mxaA (Putative non-ribosomal peptide synthetase) in Pseudomonas aeruginosa

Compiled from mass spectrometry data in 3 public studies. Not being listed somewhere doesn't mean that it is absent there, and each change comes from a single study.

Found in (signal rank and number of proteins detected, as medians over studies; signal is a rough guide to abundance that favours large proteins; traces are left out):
- cultured cells [#1600 of 2700 (3 studies, 620 to 1700)]

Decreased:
- Pseudomonas aeruginosa UCBPP-PA14 cells in MOPS minimal medium; 24 h carbon starvation (after nitrogen starvation) vs 48 h nitrogen starvation: 4.8x (n=4)
- Pseudomonas aeruginosa UCBPP-PA14 cells in MOPS minimal medium; nutrient-replete growth vs 48 h nitrogen starvation: 1.5x (n=4)